**Foxg1 (Forkhead box protein G1) in Mus musculus**

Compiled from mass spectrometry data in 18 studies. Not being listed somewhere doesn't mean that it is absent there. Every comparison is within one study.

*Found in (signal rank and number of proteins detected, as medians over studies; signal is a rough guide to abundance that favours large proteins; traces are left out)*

* cortical neurons	#2000 of 7000 (2 studies, 640 to 3300)
* embryonic cerebral cortex	#1900 of 6200 (2 studies, 1300 to 2500)
* forebrain excitatory neurons	#1700 of 4700 (1 study)
* neocortex	#2700 of 5100 (1 study)
* KP-1 cells	#2400 of 3600 (1 study)
* NIH-3T3 cells	#3300 of 5700 (1 study)
* cortical neurons (Mus musculus with West Nile virus)	#3100 of 4800 (1 study)
* pancreatic cancer cells	#4000 of 7100 (1 study)
* primary neurons	#4700 of 9200 (1 study)
* hippocampus	#4200 of 6700 (3 studies, 3900 to 4400)
* striatum	#5700 of 8800 (1 study)
* brain	#6300 of 10000 (2 studies, 5500 to 7100)

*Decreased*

* Slc33a1 knockout with empty vector vs Slc33a1 cDNA add-back [Slc33a1 knockout KPK mouse lung cancer cells]: 1.3× (n=3)

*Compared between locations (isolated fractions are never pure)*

* nucleus vs cytosol [mouse neural stem cells]: 1.9× higher (n=4)